Proteins in abundant-protein-depleted human bronchoalveolar lavage fluid from pulmonary sarcoidosis cases and healthy controls (rows 1–183 of 733)

Bronchoalveolar lavage washes a segment of the lung with saline, and the recovered fluid carries proteins secreted by airway and alveolar cells along with proteins leaking in from blood. Here the cell-free fluid came from people with recently diagnosed, untreated pulmonary sarcoidosis and from healthy controls. Sarcoidosis is an immune disease marked by granulomas. Before label-free mass spectrometry, the fluid was passed over an antibody column that removes the most abundant plasma proteins, to reveal less abundant ones.

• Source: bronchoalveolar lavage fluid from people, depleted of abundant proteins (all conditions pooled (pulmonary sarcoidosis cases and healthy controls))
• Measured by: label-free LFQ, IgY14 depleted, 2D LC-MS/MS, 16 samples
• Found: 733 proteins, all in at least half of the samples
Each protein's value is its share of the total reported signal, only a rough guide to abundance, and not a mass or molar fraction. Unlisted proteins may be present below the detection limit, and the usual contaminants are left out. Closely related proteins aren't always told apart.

| gene | accession | name | amount (ppm) | found in |
| --- | --- | --- | --- | --- |
| IGHA1 | P01876 | Immunoglobulin heavy constant alpha 1 | 89000 | 16/16 |
| PIGR | P01833 | Polymeric immunoglobulin receptor | 86000 | 16/16 |
| ALB | P02768 | Albumin | 75000 | 16/16 |
| GC | P02774 | Vitamin D-binding protein | 69000 | 16/16 |
| CP | P00450 | Ceruloplasmin | 45000 | 16/16 |
| LGALS3BP | Q08380 | Galectin-3-binding protein | 29000 | 16/16 |
| TF | P02787 | Serotransferrin | 28000 | 16/16 |
| HPX | P02790 | Hemopexin | 21000 | 16/16 |
| DMBT1 | Q9UGM3 | Scavenger receptor cysteine-rich domain-containing protein DMBT1 | 20000 | 16/16 |
| CFB | P00751 | Complement factor B | 18000 | 16/16 |
| ANXA5 | P08758 | Annexin A5 | 16000 | 16/16 |
| SERPINA3 | P01011 | Alpha-1-antichymotrypsin | 14000 | 16/16 |
| SFTPD | P35247 | Pulmonary surfactant-associated protein D | 14000 | 16/16 |
| IGHG1 | P01857 | Immunoglobulin heavy constant gamma 1 | 13000 | 16/16 |
| TPI1 | P60174 | Triosephosphate isomerase | 12000 | 16/16 |
| SCGB1A1 | P11684 | Uteroglobin | 12000 | 16/16 |
| GSTA2 | P09210 | Glutathione S-transferase A2 | 12000 | 16/16 |
| ACTG1 | P63261 | Actin, cytoplasmic 2 | 11000 | 16/16 |
| SELENBP1 | Q13228 | Methanethiol oxidase | 11000 | 16/16 |
| GSTP1 | P09211 | Glutathione S-transferase P | 11000 | 16/16 |
| SERPINC1 | P01008 | Antithrombin-III | 10000 | 16/16 |
| SERPING1 | P05155 | Plasma protease C1 inhibitor | 10000 | 16/16 |
| IGKC | P01834 | Immunoglobulin kappa constant | 8200 | 16/16 |
| IGLC3/IGLC2 | P0DOY3 | Immunoglobulin lambda constant 3 | 7600 | 16/16 |
| PGK1 | P00558 | Phosphoglycerate kinase 1 | 7600 | 16/16 |
| CD44 | P16070 | CD44 antigen | 6800 | 16/16 |
| SERPINA1 | P01009 | Alpha-1-antitrypsin | 6200 | 16/16 |
| ANXA2/ANXA2P2 | P07355 | Annexin A2 | 5800 | 16/16 |
| GSN | P06396 | Gelsolin | 5600 | 16/16 |
| PPIA | P62937 | Peptidyl-prolyl cis-trans isomerase A | 5400 | 16/16 |
| C4A | P0C0L4 | Complement C4-A | 5400 | 16/16 |
| A2M | P01023 | Alpha-2-macroglobulin | 5300 | 16/16 |
| HSPA1B/HSPA1A | P0DMV9 | Heat shock 70 kDa protein 1B | 5300 | 16/16 |
| FBP1 | P09467 | Fructose-1,6-bisphosphatase 1 | 4900 | 16/16 |
| MUC5B | Q9HC84 | Mucin-5B | 4800 | 16/16 |
| AGT | P01019 | Angiotensinogen | 4800 | 16/16 |
| CAPS | Q13938 | Calcyphosin | 4800 | 16/16 |
| HSPA8 | P11142 | Heat shock cognate 71 kDa protein | 4700 | 16/16 |
| LRG1 | P02750 | Leucine-rich alpha-2-glycoprotein | 4700 | 16/16 |
| TALDO1 | P37837 | Transaldolase | 4600 | 16/16 |
| AKR1A1 | P14550 | Aldo-keto reductase family 1 member A1 | 4400 | 16/16 |
| SERPINF1 | P36955 | Pigment epithelium-derived factor | 4300 | 16/16 |
| A1BG | P04217 | Alpha-1B-glycoprotein | 4300 | 16/16 |
| ALDH3A1 | P30838 | Aldehyde dehydrogenase, dimeric NADP-preferring | 4200 | 16/16 |
| ANXA3 | P12429 | Annexin A3 | 4100 | 16/16 |
| C3 | P01024 | Complement C3 | 4000 | 16/16 |
| CD55 | P08174 | Complement decay-accelerating factor | 4000 | 16/16 |
| MDH1 | P40925 | Malate dehydrogenase, cytoplasmic | 3900 | 16/16 |
| ICAM1 | P05362 | Intercellular adhesion molecule 1 | 3700 | 16/16 |
| ANXA1 | P04083 | Annexin A1 | 3600 | 16/16 |
| YWHAZ | P63104 | 14-3-3 protein zeta/delta | 3500 | 16/16 |
| LTA4H | P09960 | Leukotriene A-4 hydrolase | 3300 | 16/16 |
| ENO1 | P06733 | Alpha-enolase | 3200 | 16/16 |
| CD163 | Q86VB7 | Scavenger receptor cysteine-rich type 1 protein M130 | 3200 | 16/16 |
| PEBP1 | P30086 | Phosphatidylethanolamine-binding protein 1 | 3100 | 16/16 |
| BPIFB1 | Q8TDL5 | BPI fold-containing family B member 1 | 3100 | 16/16 |
| LCP1 | P13796 | Plastin-2 | 3100 | 16/16 |
| ALDH1A1 | P00352 | Aldehyde dehydrogenase 1A1 | 3000 | 16/16 |
| AZGP1 | P25311 | Zinc-alpha-2-glycoprotein | 2900 | 16/16 |
| ITIH2 | P19823 | Inter-alpha-trypsin inhibitor heavy chain H2 | 2900 | 16/16 |
| F2 | P00734 | Prothrombin | 2800 | 16/16 |
| FCGBP | Q9Y6R7 | IgGFc-binding protein | 2600 | 16/16 |
| SFTPA1/SFTPA2 | Q8IWL2 | Pulmonary surfactant-associated protein A1 | 2500 | 16/16 |
| SERPINB1 | P30740 | Leukocyte elastase inhibitor | 2500 | 16/16 |
| UBC/UBB/RPS27A | P0CG48 | Polyubiquitin-C | 2500 | 16/16 |
| MRC1 | P22897 | Macrophage mannose receptor 1 | 2500 | 16/16 |
| CTSH | P09668 | Pro-cathepsin H | 2300 | 16/16 |
| ANXA4 | P09525 | Annexin A4 | 2300 | 16/16 |
| ALDOA | P04075 | Fructose-bisphosphate aldolase A | 2200 | 16/16 |
| AMY2B/AMY2A | P19961 | Alpha-amylase 2B | 2200 | 16/16 |
| IGHG2 | P01859 | Immunoglobulin heavy constant gamma 2 | 2200 | 16/16 |
| AHSG | P02765 | Alpha-2-HS-glycoprotein | 2100 | 16/16 |
| S100A8 | P05109 | Protein S100-A8 | 2000 | 16/16 |
| MUC5AC | P98088 | Mucin-5AC | 1900 | 16/16 |
| KNG1 | P01042 | Kininogen-1 | 1800 | 16/16 |
| IGHV3-20/IGHV3-9 | A0A0C4DH32 | Immunoglobulin heavy variable 3-20 | 1800 | 16/16 |
| YWHAE | P62258 | 14-3-3 protein epsilon | 1800 | 16/16 |
| AMBP | P02760 | Protein AMBP | 1700 | 16/16 |
| PEBP4 | Q96S96 | Phosphatidylethanolamine-binding protein 4 | 1700 | 16/16 |
| LUM | P51884 | Lumican | 1600 | 16/16 |
| CHI3L1 | P36222 | Chitinase-3-like protein 1 | 1600 | 16/16 |
| CLIC1 | O00299 | Chloride intracellular channel protein 1 | 1600 | 16/16 |
| PFN1 | P07737 | Profilin-1 | 1600 | 16/16 |
| RBP4 | P02753 | Retinol-binding protein 4 | 1600 | 16/16 |
| ALCAM | Q13740 | CD166 antigen | 1600 | 16/16 |
| CFI | P05156 | Complement factor I | 1500 | 16/16 |
| CST3 | P01034 | Cystatin-C | 1500 | 16/16 |
| ADH7 | A0A0C4DG85 | Alcohol dehydrogenase class 4 mu/sigma chain | 1400 | 16/16 |
| GSTO1 | P78417 | Glutathione S-transferase omega-1 | 1400 | 16/16 |
| AFM | P43652 | Afamin | 1400 | 16/16 |
| CTSD | P07339 | Cathepsin D | 1300 | 16/16 |
| DDAH1 | O94760 | N(G),N(G)-dimethylarginine dimethylaminohydrolase 1 | 1300 | 16/16 |
| NPC2 | P61916 | NPC intracellular cholesterol transporter 2 | 1300 | 16/16 |
| PRDX1 | Q06830 | Peroxiredoxin-1 | 1300 | 16/16 |
| GPRC5A | Q8NFJ5 | Retinoic acid-induced protein 3 | 1200 | 16/16 |
| IGHG3 | P01860 | Immunoglobulin heavy constant gamma 3 | 1200 | 16/16 |
| HSPA5 | P11021 | Endoplasmic reticulum chaperone BiP | 1200 | 16/16 |
| CA2 | P00918 | Carbonic anhydrase 2 | 1200 | 16/16 |
| HP | P00738 | Haptoglobin | 1100 | 16/16 |
| CNTN6 | Q9UQ52 | Contactin-6 | 1100 | 16/16 |
| UBA1 | P22314 | Ubiquitin-like modifier-activating enzyme 1 | 1100 | 16/16 |
| SIRPA | P78324 | Tyrosine-protein phosphatase non-receptor type substrate 1 | 1100 | 16/16 |
| PGD | P52209 | 6-phosphogluconate dehydrogenase, decarboxylating | 1100 | 16/16 |
| GSS | P48637 | Glutathione synthetase | 1100 | 16/16 |
| YWHAG | P61981 | 14-3-3 protein gamma | 1100 | 16/16 |
| LGALS3 | P17931 | Galectin-3 | 1100 | 16/16 |
| SUSD2 | Q9UGT4 | Sushi domain-containing protein 2 | 1000 | 16/16 |
| ESD | P10768 | S-formylglutathione hydrolase | 1000 | 16/16 |
| COTL1 | Q14019 | Coactosin-like protein | 1000 | 16/16 |
| ACE | P12821 | Angiotensin-converting enzyme | 1000 | 16/16 |
| C7 | P10643 | Complement component C7 | 1000 | 16/16 |
| IGHM | P01871 | Immunoglobulin heavy constant mu | 1000 | 16/16 |
| GPI | P06744 | Glucose-6-phosphate isomerase | 1000 | 16/16 |
| GDI2 | P50395 | Rab GDP dissociation inhibitor beta | 980 | 16/16 |
| ALDH3B1 | P43353 | Aldehyde dehydrogenase family 3 member B1 | 960 | 16/16 |
| ITIH1 | P19827 | Inter-alpha-trypsin inhibitor heavy chain H1 | 960 | 16/16 |
| MUC1 | P15941 | Mucin-1 | 960 | 16/16 |
| GLOD4 | Q9HC38 | Glyoxalase domain-containing protein 4 | 950 | 16/16 |
| IGLL5/IGLC1 | B9A064 | Immunoglobulin lambda-like polypeptide 5 | 950 | 16/16 |
| PGAM1/PGAM4 | P18669 | Phosphoglycerate mutase 1 | 930 | 16/16 |
| GOT1 | P17174 | Aspartate aminotransferase, cytoplasmic | 920 | 16/16 |
| CNTN1 | Q12860 | Contactin-1 | 910 | 16/16 |
| EZR | P15311 | Ezrin | 910 | 16/16 |
| IGKV3-15/IGKV3-7/IGKV3D-7 | P01624 | Immunoglobulin kappa variable 3-15 | 890 | 15/16 |
| AXL | P30530 | Tyrosine-protein kinase receptor UFO | 890 | 16/16 |
| FABP5 | Q01469 | Fatty acid-binding protein 5 | 880 | 16/16 |
| ACTN4 | O43707 | Alpha-actinin-4 | 870 | 16/16 |
| JCHAIN | P01591 | Immunoglobulin J chain | 860 | 16/16 |
| LDHB | P07195 | L-lactate dehydrogenase B chain | 850 | 16/16 |
| CLU | P10909 | Clusterin | 840 | 16/16 |
| NPEPPS | P55786 | Puromycin-sensitive aminopeptidase | 840 | 16/16 |
| HSP90AA1 | P07900 | Heat shock protein HSP 90-alpha | 840 | 16/16 |
| SOD1 | P00441 | Superoxide dismutase [Cu-Zn] | 840 | 16/16 |
| PDIA3 | P30101 | Protein disulfide-isomerase A3 | 830 | 16/16 |
| TPPP3 | Q9BW30 | Tubulin polymerization-promoting protein family member 3 | 830 | 16/16 |
| PGC | P20142 | Gastricsin | 820 | 16/16 |
| LYZ | P61626 | Lysozyme C | 820 | 16/16 |
| CTSC | P53634 | Dipeptidyl peptidase 1 | 820 | 16/16 |
| MAT2B | Q9NZL9 | Methionine adenosyltransferase 2 subunit beta | 810 | 14/16 |
| PSMA1 | P25786 | Proteasome subunit alpha type-1 | 810 | 16/16 |
| STOM | P27105 | Stomatin | 790 | 16/16 |
| SDCBP | O00560 | Syntenin-1 | 780 | 16/16 |
| IGKV3-20 | P01619 | Immunoglobulin kappa variable 3-20 | 770 | 15/16 |
| PRSS8 | Q16651 | Prostasin | 770 | 16/16 |
| PGM1 | P36871 | Phosphoglucomutase-1 | 760 | 16/16 |
| LCN2 | P80188 | Neutrophil gelatinase-associated lipocalin | 760 | 16/16 |
| EPS8L2 | Q9H6S3 | Epidermal growth factor receptor kinase substrate 8-like protein 2 | 760 | 16/16 |
| CNDP2 | Q96KP4 | Cytosolic non-specific dipeptidase | 760 | 16/16 |
| PDCD6IP | Q8WUM4 | Programmed cell death 6-interacting protein | 740 | 16/16 |
| FTL | P02792 | Ferritin light chain | 740 | 16/16 |
| SERPINB6 | P35237 | Serpin B6 | 730 | 16/16 |
| PGLS | O95336 | 6-phosphogluconolactonase | 720 | 16/16 |
| VSIG4 | Q9Y279 | V-set and immunoglobulin domain-containing protein 4 | 710 | 16/16 |
| AKR1B1 | P15121 | Aldo-keto reductase family 1 member B1 | 690 | 16/16 |
| YWHAB | P31946 | 14-3-3 protein beta/alpha | 670 | 16/16 |
| CAPG | P40121 | Macrophage-capping protein | 670 | 16/16 |
| YWHAH | Q04917 | 14-3-3 protein eta | 670 | 16/16 |
| DPP3 | Q9NY33 | Dipeptidyl peptidase 3 | 660 | 16/16 |
| PARK7 | Q99497 | Parkinson disease protein 7 | 650 | 16/16 |
| TKT | P29401 | Transketolase | 640 | 16/16 |
| SERPINF2 | P08697 | Alpha-2-antiplasmin | 630 | 16/16 |
| C5 | P01031 | Complement C5 | 620 | 16/16 |
| PSMA6 | P60900 | Proteasome subunit alpha type-6 | 620 | 16/16 |
| MUC16 | Q8WXI7 | Mucin-16 | 610 | 16/16 |
| MSN | P26038 | Moesin | 610 | 16/16 |
| PGLYRP2 | Q96PD5 | N-acetylmuramoyl-L-alanine amidase | 600 | 16/16 |
| CRTAC1 | Q9NQ79 | Cartilage acidic protein 1 | 600 | 16/16 |
| CSTB | P04080 | Cystatin-B | 600 | 16/16 |
| CA1 | P00915 | Carbonic anhydrase 1 | 590 | 16/16 |
| DPP4 | P27487 | Dipeptidyl peptidase 4 | 590 | 16/16 |
| TXNRD1 | Q16881 | Thioredoxin reductase 1, cytoplasmic | 590 | 16/16 |
| FTH1 | P02794 | Ferritin heavy chain | 580 | 16/16 |
| NME2/NME2P1/NME1 | P22392 | Nucleoside diphosphate kinase B | 570 | 16/16 |
| CD14 | P08571 | Monocyte differentiation antigen CD14 | 570 | 16/16 |
| IGKV3-11/IGKV3D-11 | P04433 | Immunoglobulin kappa variable 3-11 | 570 | 15/16 |
| SFTPB | P07988 | Pulmonary surfactant-associated protein B | 570 | 16/16 |
| FABP4 | P15090 | Fatty acid-binding protein, adipocyte | 560 | 16/16 |
| CD9 | P21926 | CD9 antigen | 550 | 16/16 |
| PSMA7 | O14818 | Proteasome subunit alpha type-7 | 540 | 16/16 |
| PSMA5 | P28066 | Proteasome subunit alpha type-5 | 540 | 16/16 |
| LTF | P02788 | Lactotransferrin | 540 | 16/16 |
| GAPDH | P04406 | Glyceraldehyde-3-phosphate dehydrogenase | 530 | 16/16 |
| CHIT1 | Q13231 | Chitotriosidase-1 | 520 | 16/16 |

The top of the list mixes airway secretory products, including the polymeric immunoglobulin receptor with IgA, uteroglobin (club cell secretory protein), surfactant protein D, DMBT1 and mucin-5B, with plasma proteins such as vitamin D-binding protein, ceruloplasmin and hemopexin. Albumin, IgA, IgG, transferrin and several other plasma proteins are targets of the depletion column, so their ranks reflect what escaped removal rather than their native levels in lavage fluid. Chitotriosidase, a macrophage enzyme studied as a sarcoidosis marker, is detected at a much lower level. Values are each protein's share of the total measured intensity, not absolute amounts.